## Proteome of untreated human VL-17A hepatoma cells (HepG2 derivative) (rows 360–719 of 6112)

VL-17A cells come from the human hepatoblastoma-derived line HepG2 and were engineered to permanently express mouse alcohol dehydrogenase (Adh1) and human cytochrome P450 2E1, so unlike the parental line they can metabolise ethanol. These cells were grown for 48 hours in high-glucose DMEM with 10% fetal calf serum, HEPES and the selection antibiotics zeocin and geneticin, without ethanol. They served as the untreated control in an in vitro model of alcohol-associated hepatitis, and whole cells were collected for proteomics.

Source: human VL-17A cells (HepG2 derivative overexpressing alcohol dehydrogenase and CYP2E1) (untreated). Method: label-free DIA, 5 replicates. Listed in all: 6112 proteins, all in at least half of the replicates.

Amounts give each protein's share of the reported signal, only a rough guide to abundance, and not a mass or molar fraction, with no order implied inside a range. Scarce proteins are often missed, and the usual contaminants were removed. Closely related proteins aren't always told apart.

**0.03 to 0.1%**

| symbol | description |
| --- | --- |
| AARS1 | Alanine--tRNA ligase, cytoplasmic |
| ACAA2 | 3-ketoacyl-CoA thiolase, mitochondrial |
| ACADM | Medium-chain specific acyl-CoA dehydrogenase, mitochondrial |
| ACADSB | Short/branched chain specific acyl-CoA dehydrogenase, mitochondrial |
| ACAT1 | Acetyl-CoA acetyltransferase, mitochondrial |
| ACO2 | Aconitate hydratase, mitochondrial |
| ACOT1 | Acyl-coenzyme A thioesterase 1 |
| ACOT9 | Acyl-coenzyme A thioesterase 9, mitochondrial |
| ACTA2/ACTG2 | Actin, aortic smooth muscle |
| AGMAT | Guanidino acid hydrolase, mitochondrial |
| AIMP1 | Aminoacyl tRNA synthase complex-interacting multifunctional protein 1 |
| AK3 | GTP:AMP phosphotransferase AK3, mitochondrial |
| ALDH1B1 | Aldehyde dehydrogenase X, mitochondrial |
| ALDH2 | Aldehyde dehydrogenase, mitochondrial |
| ARHGAP17 | Rho GTPase-activating protein 17 |
| ATIC | Bifunctional purine biosynthesis protein ATIC |
| ATOX1 | Copper transport protein ATOX1 |
| ATP1A1 | Sodium/potassium-transporting ATPase subunit alpha-1 |
| ATP5F1C | ATP synthase F(1) complex subunit gamma, mitochondrial |
| ATP5F1D | ATP synthase F(1) complex subunit delta, mitochondrial |
| ATP5MG | ATP synthase F(0) complex subunit g, mitochondrial |
| ATP6V1B2 | V-type proton ATPase subunit B, brain isoform |
| BCL2L2 | Bcl-2-like protein 2 |
| BTF3L4 | Transcription factor BTF3 homolog 4 |
| CAPZA1 | F-actin-capping protein subunit alpha-1 |
| CAPZA2 | F-actin-capping protein subunit alpha-2 |
| CAPZB | F-actin-capping protein subunit beta |
| CDK1 | Cyclin-dependent kinase 1 |
| CELF1 | CUGBP Elav-like family member 1 |
| CIAPIN1 | Anamorsin |
| CLIC1 | Chloride intracellular channel protein 1 |
| CLTA | Clathrin light chain A |
| CORO1C | Coronin-1C |
| COX6B1 | Cytochrome c oxidase subunit 6B1 |
| CPT1A | Carnitine O-palmitoyltransferase 1, liver isoform |
| CRKL | Crk-like protein |
| CUL4B | Cullin-4B |
| CYCS | Cytochrome c |
| DCTN2 | Dynactin subunit 2 |
| DDX1 | ATP-dependent RNA helicase DDX1 |
| DDX27 | Probable ATP-dependent RNA helicase DDX27 |
| DDX3X | ATP-dependent RNA helicase DDX3X |
| DHFR | Dihydrofolate reductase |
| DLST | Dihydrolipoyllysine-residue succinyltransferase component of 2-oxoglutarate dehydrogenase complex, mitochondrial |
| DSP | Desmoplakin |
| EEF1G | Elongation factor 1-gamma |
| EIF2S2 | Eukaryotic translation initiation factor 2 subunit 2 |
| EIF3C | Eukaryotic translation initiation factor 3 subunit C |
| EPS8L2 | Epidermal growth factor receptor kinase substrate 8-like protein 2 |
| ERLIN1 | Erlin-1 |
| ERO1A | ERO1-like protein alpha |
| ERP44 | Endoplasmic reticulum resident protein 44 |
| FABP1 | Fatty acid-binding protein, liver |
| FAM114A1 | Protein NOXP20 |
| FKBP3 | Peptidyl-prolyl cis-trans isomerase FKBP3 |
| FUBP3 | Far upstream element-binding protein 3 |
| GANAB | Neutral alpha-glucosidase AB |
| GMDS | GDP-mannose 4,6 dehydratase |
| GOT2 | Aspartate aminotransferase, mitochondrial |
| GPT2 | Alanine aminotransferase 2 |
| GSR | Glutathione reductase, mitochondrial |
| GSTO1 | Glutathione S-transferase omega-1 |
| H2AC6 | Histone H2A type 1-C |
| HINT1 | Adenosine 5'-monophosphoramidase HINT1 |
| HNMT | Histamine N-methyltransferase |
| HNRNPF | Heterogeneous nuclear ribonucleoprotein F |
| HNRNPH1 | Heterogeneous nuclear ribonucleoprotein H |
| HSD17B4 | Peroxisomal multifunctional enzyme type 2 |
| HSPA1L | Heat shock 70 kDa protein 1-like |
| HSPA4L | Heat shock 70 kDa protein 4L |
| HSPH1 | Heat shock protein 105 kDa |
| IDH2 | Isocitrate dehydrogenase [NADP], mitochondrial |
| ILF3 | Interleukin enhancer-binding factor 3 |
| IMMT | MICOS complex subunit MIC60 |
| INTS1 | Integrator complex subunit 1 |
| ITGB1 | Integrin beta-1 |
| KIF5B | Kinesin-1 heavy chain |
| KPNA2 | Importin subunit alpha-1 |
| KPNB1 | Importin subunit beta-1 |
| LAP3 | Cytosol aminopeptidase |
| LGALS1 | Galectin-1 |
| LMNB1 | Lamin-B1 |
| LRRC59 | Leucine-rich repeat-containing protein 59 |
| LUC7L2 | Putative RNA-binding protein Luc7-like 2 |
| MCM3 | DNA replication licensing factor MCM3 |
| MESD | LRP chaperone MESD |
| MPST | 3-mercaptopyruvate sulfurtransferase |
| MRPL11 | Large ribosomal subunit protein uL11m |
| MRPL43 | Large ribosomal subunit protein mL43 |
| MRPL46 | Large ribosomal subunit protein mL46 |
| MRPS17 | Small ribosomal subunit protein uS17m |
| MRPS23 | Small ribosomal subunit protein mS23 |
| MYL12B/MYL12A | Myosin regulatory light chain 12B |
| MYL6 | Myosin light polypeptide 6 |
| NACA | Nascent polypeptide-associated complex subunit alpha, muscle-specific form |
| NAP1L1 | Nucleosome assembly protein 1-like 1 |
| NAP1L4 | Nucleosome assembly protein 1-like 4 |
| NDUFB10 | NADH dehydrogenase [ubiquinone] 1 beta subcomplex subunit 10 |
| NEU1 | Sialidase-1 |
| NONO | Non-POU domain-containing octamer-binding protein |
| NRAS | GTPase NRas |
| NUDC | Nuclear migration protein nudC |
| PARP1 | Poly [ADP-ribose] polymerase 1 |
| PCBP2 | Poly(rC)-binding protein 2 |
| PCMT1 | Protein-L-isoaspartate(D-aspartate) O-methyltransferase |
| PCYT2 | Ethanolamine-phosphate cytidylyltransferase |
| PHB2 | Prohibitin-2 |
| PIN4 | Peptidyl-prolyl cis-trans isomerase NIMA-interacting 4 |
| PLIN3 | Perilipin-3 |
| POR | NADPH--cytochrome P450 reductase |
| PPIH | Peptidyl-prolyl cis-trans isomerase H |
| PQBP1 | Polyglutamine-binding protein 1 |
| PRKDC | DNA-dependent protein kinase catalytic subunit |
| PSMA2 | Proteasome subunit alpha type-2 |
| PSMA4 | Proteasome subunit alpha type-4 |
| PSME1 | Proteasome activator complex subunit 1 |
| PSMF1 | Proteasome inhibitor PI31 subunit |
| PTBP1 | Polypyrimidine tract-binding protein 1 |
| PTBP2 | Polypyrimidine tract-binding protein 2 |
| RAB10 | Ras-related protein Rab-10 |
| RCC1 | Regulator of chromosome condensation |
| RHOA | Transforming protein RhoA |
| RPE | Ribulose-phosphate 3-epimerase |
| RPS17 | Small ribosomal subunit protein eS17 |
| RRBP1 | Ribosome-binding protein 1 |
| RSL1D1 | Ribosomal L1 domain-containing protein 1 |
| SAFB | Scaffold attachment factor B1 |
| SARS1 | Serine--tRNA ligase, cytoplasmic |
| SDHA | Succinate dehydrogenase [ubiquinone] flavoprotein subunit, mitochondrial |
| SEC31A | Protein transport protein Sec31A |
| SEPTIN9 | Septin-9 |
| SET | Protein SET |
| SH3BGRL3 | SH3 domain-binding glutamic acid-rich-like protein 3 |
| SNRPD2 | Small nuclear ribonucleoprotein Sm D2 |
| SNX3 | Sorting nexin-3 |
| SRP68 | Signal recognition particle subunit SRP68 |
| SRP9 | Signal recognition particle 9 kDa protein |
| SRRT | Serrate RNA effector molecule homolog |
| SRSF6 | Serine/arginine-rich splicing factor 6 |
| SRSF9 | Serine/arginine-rich splicing factor 9 |
| SUPT16H | FACT complex subunit SPT16 |
| TCERG1 | Transcription elongation regulator 1 |
| TCP1 | T-complex protein 1 subunit alpha |
| TGM2 | Protein-glutamine gamma-glutamyltransferase 2 |
| TMEM263 | Transmembrane protein 263 |
| TRIM28 | Transcription intermediary factor 1-beta |
| TTC1 | Tetratricopeptide repeat protein 1 |
| TXN | Thioredoxin |
| TXNDC17 | Thioredoxin domain-containing protein 17 |
| TXNL1 | Thioredoxin-like protein 1 |
| UBA1 | Ubiquitin-like modifier-activating enzyme 1 |
| UBE2N | Ubiquitin-conjugating enzyme E2 N |
| UQCRC1 | Cytochrome b-c1 complex subunit 1, mitochondrial |
| VAPA | Vesicle-associated membrane protein-associated protein A |
| VASP | Vasodilator-stimulated phosphoprotein |
| VBP1 | Prefoldin subunit 3 |
| VCL | Vinculin |
| VPS4A | Vacuolar protein sorting-associated protein 4A |
| ZCCHC3 | Zinc finger CCHC domain-containing protein 3 |

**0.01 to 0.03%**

| gene | description |
| --- | --- |
| ACLY | ATP-citrate synthase |
| ACOX1 | Peroxisomal acyl-coenzyme A oxidase 1 |
| ACY1 | Aminoacylase-1 |
| AHNAK | Neuroblast differentiation-associated protein AHNAK |
| AIFM1 | Apoptosis-inducing factor 1, mitochondrial |
| AIP | AH receptor-interacting protein |
| AKR1C3 | Aldo-keto reductase family 1 member C3 |
| ALDH4A1 | Delta-1-pyrroline-5-carboxylate dehydrogenase, mitochondrial |
| ALDH7A1 | Alpha-aminoadipic semialdehyde dehydrogenase |
| ANP32A | Acidic leucine-rich nuclear phosphoprotein 32 family member A |
| ANP32E | Acidic leucine-rich nuclear phosphoprotein 32 family member E |
| ANXA4 | Annexin A4 |
| ANXA6 | Annexin A6 |
| APEX1 | DNA repair nuclease/redox regulator APEX1 |
| APOE | Apolipoprotein E |
| ARHGDIA | Rho GDP-dissociation inhibitor 1 |
| ARPC3 | Actin-related protein 2/3 complex subunit 3 |
| ARPC5 | Actin-related protein 2/3 complex subunit 5 |
| ASPH | Aspartyl/asparaginyl beta-hydroxylase |
| ATP5PF | ATP synthase peripheral stalk subunit F6, mitochondrial |
| ATP6V1A | V-type proton ATPase catalytic subunit A |
| ATP6V1E1 | V-type proton ATPase subunit E 1 |
| BAG2 | BAG family molecular chaperone regulator 2 |
| BAG6 | Large proline-rich protein BAG6 |
| BLVRA | Biliverdin reductase A |
| BOP1 | Ribosome biogenesis protein BOP1 |
| C2 | Complement C2 |
| CACYBP | Calcyclin-binding protein |
| CBR1 | Carbonyl reductase [NADPH] 1 |
| CCAR1 | Cell division cycle and apoptosis regulator protein 1 |
| CCAR2 | Cell cycle and apoptosis regulator protein 2 |
| CDC37 | Hsp90 co-chaperone Cdc37 |
| CDC5L | Cell division cycle 5-like protein |
| CHD4 | Chromodomain-helicase-DNA-binding protein 4 |
| CIAO2B | Cytosolic iron-sulfur assembly component 2B |
| CKAP4 | Cytoskeleton-associated protein 4 |
| CLNS1A | Methylosome subunit pICln |
| CLTC | Clathrin heavy chain 1 |
| COX4I1 | Cytochrome c oxidase subunit 4 isoform 1, mitochondrial |
| COX6C | Cytochrome c oxidase subunit 6C |
| CSTF2 | Cleavage stimulation factor subunit 2 |
| CTSC | Dipeptidyl peptidase 1 |
| DDI2 | Protein DDI1 homolog 2 |
| DDOST | Dolichyl-diphosphooligosaccharide--protein glycosyltransferase 48 kDa subunit |
| DDX17 | Probable ATP-dependent RNA helicase DDX17 |
| DDX42 | ATP-dependent RNA helicase DDX42 |
| DECR1 | 2,4-dienoyl-CoA reductase [(3E)-enoyl-CoA-producing], mitochondrial |
| DEK | Protein DEK |
| DHRS4 | Dehydrogenase/reductase SDR family member 4 |
| DHX30 | ATP-dependent RNA helicase DHX30 |
| DHX9 | ATP-dependent RNA helicase A |
| DKC1 | H/ACA ribonucleoprotein complex subunit DKC1 |
| DLAT | Dihydrolipoyllysine-residue acetyltransferase component of pyruvate dehydrogenase complex, mitochondrial |
| DNAH9 | Dynein axonemal heavy chain 9 |
| DYNLRB1 | Dynein light chain roadblock-type 1 |
| EBNA1BP2 | Probable rRNA-processing protein EBP2 |
| EDF1 | Endothelial differentiation-related factor 1 |
| EEF1B2 | Elongation factor 1-beta |
| EIF3A | Eukaryotic translation initiation factor 3 subunit A |
| EIF4H | Eukaryotic translation initiation factor 4H |
| EIF5 | Eukaryotic translation initiation factor 5 |
| EIF6 | Eukaryotic translation initiation factor 6 |
| EPRS1 | Bifunctional glutamate/proline--tRNA ligase |
| EWSR1 | RNA-binding protein EWS |
| FKBP10 | Peptidyl-prolyl cis-trans isomerase FKBP10 |
| FKBP1A | Peptidyl-prolyl cis-trans isomerase FKBP1A |
| FKBP2 | Peptidyl-prolyl cis-trans isomerase FKBP2 |
| FSCN1 | Fascin |
| G3BP2 | Ras GTPase-activating protein-binding protein 2 |
| GCN1 | Stalled ribosome sensor GCN1 |
| GLOD4 | Glyoxalase domain-containing protein 4 |
| GLRX | Glutaredoxin-1 |
| GNL3 | Guanine nucleotide-binding protein-like 3 |
| GNS | N-acetylglucosamine-6-sulfatase |
| GPC3 | Glypican-3 |
| GRPEL1 | GrpE protein homolog 1, mitochondrial |
| GSPT1 | Eukaryotic peptide chain release factor GTP-binding subunit ERF3A |
| H2AZ2 | Histone H2A.V |
| HMGCL | Hydroxymethylglutaryl-CoA lyase, mitochondrial |
| HNRNPL | Heterogeneous nuclear ribonucleoprotein L |
| HNRNPUL2 | Heterogeneous nuclear ribonucleoprotein U-like protein 2 |
| HP1BP3 | Heterochromatin protein 1-binding protein 3 |
| HSPA4 | Heat shock 70 kDa protein 4 |
| HSPA6 | Heat shock 70 kDa protein 6 |
| ICAM1 | Intercellular adhesion molecule 1 |
| IGF2BP2 | Insulin-like growth factor 2 mRNA-binding protein 2 |
| IK | Protein Red |
| IMP4 | U3 small nucleolar ribonucleoprotein protein IMP4 |
| IST1 | IST1 homolog |
| ITPA | Inosine triphosphate pyrophosphatase |
| JPT1 | Jupiter microtubule associated homolog 1 |
| KDM3B | Lysine-specific demethylase 3B |
| LRPPRC | Leucine-rich PPR motif-containing protein, mitochondrial |
| LUC7L | Putative RNA-binding protein Luc7-like 1 |
| MAPK1 | Mitogen-activated protein kinase 1 |
| MPHOSPH10 | U3 small nucleolar ribonucleoprotein protein MPP10 |
| MRPL17 | Large ribosomal subunit protein bL17m |
| MRPL19 | Large ribosomal subunit protein bL19m |
| MRPL23 | Large ribosomal subunit protein uL23m |
| MRPL55 | Large ribosomal subunit protein mL55 |
| MRPS31 | Small ribosomal subunit protein mS31 |
| MYCBP | c-Myc-binding protein |
| MYH9 | Myosin-9 |
| NANS | N-acetylneuraminate-9-phosphate synthase |
| NCAPH | Condensin complex subunit 2 |
| NCEH1 | Neutral cholesterol ester hydrolase 1 |
| NDRG1 | Protein NDRG1 |
| NDUFA10 | NADH dehydrogenase [ubiquinone] 1 alpha subcomplex subunit 10, mitochondrial |
| NDUFA2 | NADH dehydrogenase [ubiquinone] 1 alpha subcomplex subunit 2 |
| NDUFA5 | NADH dehydrogenase [ubiquinone] 1 alpha subcomplex subunit 5 |
| NDUFA8 | NADH dehydrogenase [ubiquinone] 1 alpha subcomplex subunit 8 |
| NDUFS1 | NADH-ubiquinone oxidoreductase 75 kDa subunit, mitochondrial |
| NDUFS5 | NADH dehydrogenase [ubiquinone] iron-sulfur protein 5 |
| NIT2 | Omega-amidase NIT2 |
| NME2P1 | Putative nucleoside diphosphate kinase |
| NOB1 | RNA-binding protein NOB1 |
| NOL7 | U3 small nucleolar RNA-associated protein NOL7 |
| NOLC1 | Nucleolar and coiled-body phosphoprotein 1 |
| NUP210 | Nuclear pore membrane glycoprotein 210 |
| P4HA1 | Prolyl 4-hydroxylase subunit alpha-1 |
| PAFAH1B2 | Platelet-activating factor acetylhydrolase IB subunit alpha2 |
| PDHB | Pyruvate dehydrogenase E1 component subunit beta, mitochondrial |
| PDLIM5 | PDZ and LIM domain protein 5 |
| PDLIM7 | PDZ and LIM domain protein 7 |
| PEG10 | Retrotransposon-derived protein PEG10 |
| PFDN1 | Prefoldin subunit 1 |
| PFDN6 | Prefoldin subunit 6 |
| PGLS | 6-phosphogluconolactonase |
| PGM3 | Phosphoacetylglucosamine mutase |
| PIR | Pirin |
| PLEC | Plectin |
| PLPBP | Pyridoxal phosphate homeostasis protein |
| PMM2 | Phosphomannomutase 2 |
| POLR2K | DNA-directed RNA polymerases I, II, and III subunit RPABC4 |
| PPP1R7 | Protein phosphatase 1 regulatory subunit 7 |
| PRIM1 | DNA primase small subunit |
| PSMA5 | Proteasome subunit alpha type-5 |
| PSMB6 | Proteasome subunit beta type-6 |
| PSMC1 | 26S proteasome regulatory subunit 4 |
| PSMC2 | 26S proteasome regulatory subunit 7 |
| PSMD1 | 26S proteasome non-ATPase regulatory subunit 1 |
| PSME3 | Proteasome activator complex subunit 3 |
| PSPH | Phosphoserine phosphatase |
| PUF60 | Poly(U)-binding-splicing factor PUF60 |
| RAB11B | Ras-related protein Rab-11B |
| RAB1A | Ras-related protein Rab-1A |
| RAD21 | Double-strand-break repair protein rad21 homolog |
| RAD50 | DNA repair protein RAD50 |
| RAP1B | Ras-related protein Rap-1b |
| RBBP7 | Histone-binding protein RBBP7 |
| RBM12 | RNA-binding protein 12 |
| RBM3 | RNA-binding protein 3 |
| RBM39 | RNA-binding protein 39 |
| RPL29 | Large ribosomal subunit protein eL29 |
| RPL38 | Large ribosomal subunit protein eL38 |
| RPRD1A | Regulation of nuclear pre-mRNA domain-containing protein 1A |
| RPRD1B | Regulation of nuclear pre-mRNA domain-containing protein 1B |
| RPS21 | Small ribosomal subunit protein eS21 |
| RPS24 | Small ribosomal subunit protein eS24 |
| RPS27A | Ubiquitin-ribosomal protein eS31 fusion protein |
| RPS6KA3 | Ribosomal protein S6 kinase alpha-3 |
| SAE1 | SUMO-activating enzyme subunit 1 |
| SAFB2 | Scaffold attachment factor B2 |
| SARNP | SAP domain-containing ribonucleoprotein |
| SDHB | Succinate dehydrogenase [ubiquinone] iron-sulfur subunit, mitochondrial |
| SEC24C | Protein transport protein Sec24C |
| SF3A3 | Splicing factor 3A subunit 3 |
| SF3B2 | Splicing factor 3B subunit 2 |
| SFXN1 | Sideroflexin-1 |
| SH3GL1 | Endophilin-A2 |
| SLIRP | SRA stem-loop-interacting RNA-binding protein, mitochondrial |
| SMC1A | Structural maintenance of chromosomes protein 1A |
| SNRPG | Small nuclear ribonucleoprotein G |
| SRRM2 | Serine/arginine repetitive matrix protein 2 |
| SRSF1 | Serine/arginine-rich splicing factor 1 |
| SRXN1 | Sulfiredoxin-1 |
| SSBP1 | Single-stranded DNA-binding protein, mitochondrial |
| STOM | Stomatin |
| SUMO2 | Small ubiquitin-related modifier 2 |
| THOC3 | THO complex subunit 3 |
| THRAP3 | Thyroid hormone receptor-associated protein 3 |
| TIA1 | Cytotoxic granule associated RNA binding protein TIA1 |
| TIGAR | Fructose-2,6-bisphosphatase TIGAR |
| TIMM13 | Mitochondrial import inner membrane translocase subunit Tim13 |
| TIMM9 | Mitochondrial import inner membrane translocase subunit Tim9 |
| TJP2 | Tight junction protein 2 |
| TOP1 | DNA topoisomerase 1 |
| TPM1 | Tropomyosin alpha-1 chain |
| TPM4 | Tropomyosin alpha-4 chain |
| TRA2A | Transformer-2 protein homolog alpha |
| TRMT112 | Multifunctional methyltransferase subunit TRM112-like protein |
| TXLNA | Alpha-taxilin |
| U2SURP | U2 snRNP-associated SURP motif-containing protein |
| UBA2 | SUMO-activating enzyme subunit 2 |
| UBE2I | SUMO-conjugating enzyme UBC9 |
| UPF1 | Regulator of nonsense transcripts 1 |
| USO1 | General vesicular transport factor p115 |
| USP5 | Ubiquitin carboxyl-terminal hydrolase 5 |
| YARS1 | Tyrosine--tRNA ligase, cytoplasmic |
| YBX1 | Y-box-binding protein 1 |
| ZMPSTE24 | CAAX prenyl protease 1 homolog |